**CHMP1B (Charged multivesicular body protein 1b), Homo sapiens (entries 1 to 209 of 629)**

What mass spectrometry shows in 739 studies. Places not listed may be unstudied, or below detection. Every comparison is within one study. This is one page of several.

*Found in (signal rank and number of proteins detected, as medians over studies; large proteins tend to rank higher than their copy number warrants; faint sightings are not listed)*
- OE19 cells | no. 160 of 3200 (1 study)
- OV81.2 cells | no. 320 of 7200 (1 study)
- BLM cells | no. 520 of 7700 (1 study)
- IMR-90 cells | no. 520 of 7500 (1 study)
- urine | no. 280 of 1700 (8 studies, middle half 230 to 360)
- Merkel cell carcinoma xenograft tumor (Homo sapiens with Mus musculus) | no. 720 of 11000 (1 study)
- medulloblastoma tumor | no. 670 of 8300 (1 study)
- giant cell tumor of bone cells | no. 620 of 7000 (1 study)
- iPSC-derived midbrain dopaminergic neurons | no. 620 of 6800 (2 studies, 550 to 690)
- EBC-1 cells | no. 680 of 7100 (1 study)
- SK-MEL-147 cells | no. 750 of 8000 (1 study)
- vertebra bone marrow | no. 640 of 5400 (1 study)
- NCI-H2030 cells | no. 690 of 5600 (2 studies, 440 to 940)
- MD55A3 cells | no. 820 of 7700 (1 study)
- stratum corneum | no. 580 of 3500 (1 study)
- head and neck squamous cell carcinoma tumor | no. 940 of 9200 (1 study)
- pelvis bone marrow | no. 780 of 5500 (1 study)
- NCI-H1975 cells | no. 950 of 7900 (1 study)
- soleus muscle | no. 650 of 3600 (1 study)
- limbal epithelial stem cells | no. 740 of 4100 (1 study)
- thoracic aorta | no. 960 of 6800 (1 study)
- double-positive cells | no. 890 of 5800 (1 study)
- myotubes | no. 820 of 4800 (1 study)
- A431 cells | no. 1100 of 7900 (3 studies, 460 to 1500)
- hematopoietic stem cells | no. 740 of 3500 (1 study)
- stem cell-derived islets | no. 860 of 4700 (1 study)
- frontal lobe | no. 690 of 3000 (1 study)
- B cells | no. 690 of 2900 (3 studies, 200 to 1800)
- iPSC-derived cardioids | no. 910 of 4600 (1 study)
- HFFF2 cells (Homo sapiens with Human betaherpesvirus 5) | no. 1100 of 6800 (1 study)
- midbrain organoids | no. 1100 of 6300 (1 study)
- Ishikawa cells | no. 1100 of 6800 (1 study)
- DAOY cells | no. 1200 of 7000 (1 study)
- 22Rv1 cells | no. 1100 of 6700 (3 studies, 960 to 2600)
- lung | no. 1200 of 7300 (4 studies, 720 to 2100)
- iPSC-derived dopaminergic neurons | no. 1300 of 8800 (1 study)
- skin organoid epidermis | no. 1200 of 7100 (1 study)
- neurons | no. 1100 of 5800 (1 study)
- neutrophils | no. 790 of 3000 (5 studies, 410 to 2100)
- skull bone marrow | no. 960 of 4300 (1 study)
- PEO1 cells | no. 1200 of 6300 (1 study)
- intermediate monocytes | no. 970 of 4100 (1 study)
- luminal progenitor cells | no. 1200 of 5800 (1 study)
- T-ALL cells | no. 1300 of 7500 (1 study)
- chronic lymphocytic leukemia cells | no. 960 of 3800 (3 studies, 900 to 1500)
- intervertebral disc (Homo sapiens with Mycobacterium tuberculosis) | no. 600 of 1400 (1 study)
- tumor | no. 1300 of 6200 (1 study)
- LS174T cells | no. 1300 of 6000 (1 study)
- ovarian tumor | no. 1500 of 8100 (2 studies, 1400 to 1500)
- intestinal organoid monolayers (Homo sapiens with microbial community) | no. 1300 of 6300 (1 study)
- pelvis | no. 1200 of 5400 (1 study)
- DU145 cells | no. 1300 of 6200 (2 studies)
- H1299 cells | no. 1400 of 7300 (3 studies, 520 to 1700)
- osteoblasts | no. 1400 of 7100 (1 study)
- pancreatic neuroendocrine neoplasm | no. 1400 of 7000 (1 study)
- osteosarcoma cells | no. 1400 of 7100 (1 study)
- OVCAR-3 cells | no. 1400 of 7300 (3 studies, 830 to 3100)
- SEM cells | no. 1500 of 8100 (1 study)
- SW620 cells | no. 1400 of 7200 (2 studies, 1100 to 1800)
- low-grade serous ovarian carcinoma cell lines | no. 1300 of 5500 (1 study)
- iPSC-derived astrocytes (Homo sapiens with JC polyomavirus) | no. 1500 of 7600 (1 study)
- uterine fluid | no. 860 of 2400 (1 study)
- WI-38 cells | no. 890 of 2500 (1 study)
- tear fluid | no. 980 of 3100 (4 studies, 380 to 1400)
- coronary artery endothelial cells | no. 1200 of 4800 (2 studies, 760 to 1700)
- neural progenitor cells | no. 1500 of 7300 (3 studies, 1200 to 1600)
- HFFF2 cells | no. 1500 of 6700 (1 study)
- olfactory mucosa | no. 1000 of 3300 (1 study)
- meninges | no. 1000 of 3100 (1 study)
- colon goblet cells | no. 1500 of 6800 (1 study)
- Calu-3 cells (Homo sapiens with Severe acute respiratory syndrome coronavirus 2) | no. 1600 of 7400 (3 studies, 1100 to 3400)
- synovial membrane | no. 1500 of 7000 (1 study)
- choroid plexus organoids | no. 1500 of 6300 (1 study)
- keratinocytes | no. 1200 of 4000 (4 studies, 610 to 2600)
- blood neutrophils | no. 1200 of 3900 (8 studies, middle half 990 to 1400)
- T cells | no. 1300 of 4600 (4 studies, 1100 to 2000)
- epidermis of skin equivalent | no. 1200 of 3700 (1 study)
- skin tumor | no. 1500 of 6500 (1 study)
- CD34+ hematopoietic stem/progenitor cells | no. 1600 of 7000 (1 study)
- skull | no. 1200 of 4200 (2 studies, 1000 to 1500)
- A549-ACE2 cells (Homo sapiens with Severe acute respiratory syndrome coronavirus 2) | no. 1500 of 6000 (2 studies, 1100 to 1900)
- OV231 cells | no. 1600 of 7200 (1 study)
- vertebra | no. 1500 of 5700 (1 study)
- sensorimotor cortex | no. 1100 of 3200 (1 study)
- ovarian carcinoma | no. 1300 of 4400 (1 study)
- LPS141 cells | no. 1600 of 6600 (1 study)
- valve interstitial cells | no. 1700 of 7600 (1 study)
- NCI-H23 cells | no. 1500 of 6100 (2 studies, 1400 to 1700)
- neural retina | no. 570 of 810 (1 study)
- A549-ACE2 cells | no. 1500 of 6000 (2 studies, 1100 to 2000)
- kidney | no. 1100 of 3000 (3 studies, 860 to 1300)
- colorectal tumor | no. 2000 of 10000 (1 study)
- trophectoderm-like cells | no. 1900 of 8600 (1 study)
- lung adenocarcinoma cells | no. 1700 of 7100 (2 studies, 1600 to 1800)
- H9 embryonic stem cells | no. 1400 of 4600 (1 study)
- naive B cells | no. 1200 of 3300 (2 studies, 610 to 1700)
- HUVEC | no. 1900 of 8500 (3 studies, 1700 to 2200)
- middle temporal gyrus | no. 1200 of 3200 (1 study)
- bronchial epithelial cells (Homo sapiens with Severe acute respiratory syndrome-related coronavirus) | no. 1500 of 5400 (1 study)
- bone marrow stromal cells | no. 1100 of 2800 (2 studies, 670 to 1500)
- iPSC-derived microglia | no. 1700 of 6500 (3 studies, 450 to 2200)
- K029A cells | no. 1700 of 6600 (1 study)
- bronchoalveolar lavage fluid | no. 1100 of 2800 (2 studies, 570 to 1600)
- medulloblastoma | no. 1800 of 7700 (2 studies, 650 to 3000)
- bone marrow mesenchymal stem cells | no. 1600 of 5500 (2 studies, 1500 to 1600)
- synovial fibroblasts | no. 980 of 2200 (1 study)
- astrocytes (Homo sapiens with Severe acute respiratory syndrome coronavirus 2) | no. 1600 of 5600 (1 study)
- ocular surface | no. 850 of 1600 (1 study)
- colon organoids | no. 1800 of 7500 (1 study)
- astrocytes (Homo sapiens with Human immunodeficiency virus 1 with Severe acute respiratory syndrome coronavirus 2) | no. 1600 of 5600 (1 study)
- Flp-In 293 cells | no. 1900 of 7700 (1 study)
- MAST109 cells | no. 2000 of 8700 (1 study)
- VL-17A cells | no. 1700 of 6100 (1 study)
- GSC456 glioblastoma stem cells | no. 1800 of 7000 (1 study)
- pleura | no. 1600 of 5500 (1 study)
- melanoma | no. 1900 of 7300 (3 studies, 1600 to 2000)
- HFFF-TERT fibroblasts (Homo sapiens with human cytomegalovirus) | no. 1900 of 7300 (1 study)
- KCNR cells | no. 2100 of 8700 (1 study)
- GP2d cells | no. 1800 of 6700 (1 study)
- prefrontal cortex | no. 2100 of 8500 (1 study)
- CD8+ T cells | no. 1000 of 2100 (1 study)
- bronchial epithelial cells | no. 1400 of 3600 (2 studies, 940 to 1800)
- lung tumor | no. 1800 of 6600 (3 studies, 820 to 2400)
- sputum | no. 1100 of 2200 (2 studies, 450 to 1700)
- breast cell lines | no. 1100 of 2300 (1 study)
- H460 cells | no. 1800 of 6500 (1 study)
- platelets | no. 1400 of 3500 (3 studies, 910 to 1400)
- blood outgrowth endothelial cells | no. 2100 of 8300 (1 study)
- cartilage chondrocytes | no. 1300 of 3100 (1 study)
- kidney endothelial cells | no. 2100 of 8500 (1 study)
- NCI-H292 cells | no. 1800 of 6000 (1 study)
- telencephalic organoids | no. 1800 of 5900 (1 study)
- AC16 cells | no. 1900 of 6500 (2 studies, 1200 to 2500)
- liver endothelial cells | no. 2100 of 8400 (1 study)
- naive T cells | no. 1700 of 5400 (1 study)
- left ventricle myocardium | no. 1200 of 2800 (1 study)
- pluripotent stem cells | no. 1800 of 5600 (1 study)
- A549-ACE2 cells (Homo sapiens with Severe acute respiratory syndrome-related coronavirus) | no. 1800 of 5700 (1 study)
- cardiac fibroblasts | no. 1500 of 3900 (1 study)
- CD3+ T cells | no. 1300 of 3100 (1 study)
- induced pluripotent stem cells | no. 2100 of 7800 (8 studies, middle half 1400 to 2700)
- RERF-LC-KJ cells | no. 1400 of 3300 (1 study)
- lung endothelial cells | no. 2200 of 8500 (1 study)
- bone marrow plasma cells | no. 1600 of 4400 (2 studies, 1300 to 1900)
- pluripotent stem cell-derived neurons | no. 1500 of 4100 (1 study)
- AGS cells | no. 1800 of 5300 (3 studies, 1300 to 2400)
- prostate cancer cells | no. 2200 of 8400 (2 studies)
- LNCaP cells | no. 1900 of 6300 (2 studies, 1500 to 2400)
- monocytes | no. 1300 of 2900 (4 studies, 760 to 1600)
- Panc 10.05 cells | no. 1800 of 5500 (1 study)
- pancreatic tumor | no. 2200 of 8200 (2 studies, 1100 to 3400)
- cardiac endothelial cells | no. 2300 of 8400 (1 study)
- astrocytes | no. 1700 of 4800 (2 studies, 1500 to 2000)
- A549-hACE2 cells | no. 2000 of 6700 (1 study)
- cerebral organoids | no. 2000 of 6800 (4 studies, 1600 to 3800)
- cerebral cortex | no. 1900 of 5600 (3 studies, 1400 to 3900)
- induced hepatocytes | no. 1900 of 5900 (1 study)
- colon | no. 1700 of 4600 (4 studies, 910 to 3000)
- bronchial epithelial cells (Homo sapiens with Severe acute respiratory syndrome coronavirus 2) | no. 1800 of 5400 (1 study)
- Huh7 cells | no. 2200 of 7600 (7 studies, 1400 to 4500)
- HLE-B3 cells | no. 1700 of 4600 (1 study)
- brain organoids (Homo sapiens with Oropouche virus) | no. 1800 of 5200 (1 study)
- esophagus | no. 1600 of 4100 (2 studies, 1000 to 2200)
- iPSC-derived neurons | no. 2100 of 6600 (3 studies, 1800 to 2500)
- Hep3B2.1-7 cells | no. 2100 of 6600 (1 study)
- T-REx-293 cells | no. 2400 of 8900 (1 study)
- A549-hACE2 cells (Homo sapiens with Severe acute respiratory syndrome coronavirus 2) | no. 2100 of 6700 (1 study)
- MCF10A cells | no. 2000 of 6400 (6 studies, 1900 to 3900)
- cortical plate | no. 1300 of 2600 (1 study)
- differentiated neural progenitor cells | no. 2000 of 5900 (1 study)
- blood | no. 1500 of 3400 (1 study)
- OKF6/TERT1 cells | no. 1700 of 4100 (1 study)
- A549 cells | no. 2200 of 7100 (20 studies, middle half 1700 to 2600)
- iPSC-derived macrophages | no. 1800 of 4500 (4 studies, 1400 to 4400)
- brain endothelial cells | no. 2400 of 8500 (1 study)
- embryoid bodies | no. 2200 of 7200 (1 study)
- AC16 cells (Homo sapiens with Severe acute respiratory syndrome coronavirus 2) | no. 1700 of 4400 (1 study)
- SH-SY5Y cells | no. 2300 of 7500 (11 studies, middle half 1800 to 2800)
- Jurkat cells | no. 2300 of 7500 (9 studies, middle half 1400 to 3800)
- skeletal muscle fibers | no. 1500 of 3200 (1 study)
- carotid atherosclerotic plaque | no. 1800 of 4400 (1 study)
- pancreatic duct-like organoids | no. 1900 of 5200 (2 studies, 1300 to 2500)
- breast tumor | no. 1800 of 4700 (4 studies, 1000 to 2900)
- HepaRG cells | no. 1200 of 2200 (1 study)
- THP-1 cells | no. 2100 of 6100 (8 studies, middle half 1600 to 2600)
- SKOV3-IP1 cells | no. 2100 of 6300 (1 study)
- epidermis | no. 1400 of 2600 (1 study)
- pericytes (Homo sapiens with Human immunodeficiency virus 1 with Severe acute respiratory syndrome coronavirus 2) | no. 2200 of 6500 (1 study)
- liver metastasis | no. 2300 of 7000 (1 study)
- MV4-11 cells | no. 2300 of 7000 (4 studies, 1400 to 3400)
- mesenchymal stem cells | no. 2300 of 7200 (2 studies, 2000 to 2600)
- Calu-3 cells | no. 2300 of 7400 (2 studies, 980 to 3700)
- stem cell-derived cerebral organoids | no. 2000 of 5600 (1 study)
- temporal cortex | no. 2000 of 5300 (1 study)
- iPSC-derived cardiac cells | no. 2300 of 6800 (1 study)
- microglia | no. 2300 of 7200 (1 study)
- skin fibroblasts | no. 2000 of 5100 (4 studies, 790 to 2400)
- pericytes | no. 2200 of 6500 (1 study)
- SK-N-BE(2) cells | no. 2400 of 7600 (1 study)
- A549 cells (Homo sapiens with Severe acute respiratory syndrome coronavirus 2) | no. 2100 of 6000 (2 studies, 1500 to 2700)
- bone marrow leukemic blasts | no. 1300 of 2200 (1 study)
- pericytes (Homo sapiens with Severe acute respiratory syndrome coronavirus 2) | no. 2200 of 6500 (1 study)
- articular chondrocytes | no. 2400 of 7200 (1 study)
- MEG-01 cells | no. 2400 of 7300 (2 studies, 1700 to 3000)
- fibroblasts | no. 2300 of 7000 (4 studies, 2000 to 5100)
- skeletal muscle | no. 1500 of 3000 (5 studies, 1200 to 1900)
- pheochromocytoma cells | no. 1700 of 3600 (1 study)
- brainstem | no. 1800 of 4000 (1 study)
- HFFF-TERT fibroblasts (Homo sapiens with Vaccinia virus) | no. 2300 of 6900 (2 studies, 1800 to 2900)